# Macaca mulatta SIRPA – Tyrosine-protein phosphatase non-receptor type substrate 1

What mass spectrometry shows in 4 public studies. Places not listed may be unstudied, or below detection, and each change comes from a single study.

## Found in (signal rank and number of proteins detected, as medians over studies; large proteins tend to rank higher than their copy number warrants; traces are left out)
• supramarginal gyrus — #150 of 6200 (1 study)
• superior temporal gyrus — #210 of 6000 (1 study)
• hippocampus — #210 of 5800 (1 study)
• hypothalamus — #270 of 6100 (1 study)
• primary visual cortex — #140 of 1200 (1 study)
• entorhinal cortex — #170 of 1300 (1 study)
• dorsolateral prefrontal cortex — #210 of 1100 (1 study)
• cerebrospinal fluid — #330 of 750 (1 study)
• frontal pole — #990 of 6000 (1 study)
• fallopian tube — #1400 of 6400 (1 study)
• seminal plasma — #890 of 1600 (1 study)
• adrenal gland — #3100 of 7100 (1 study)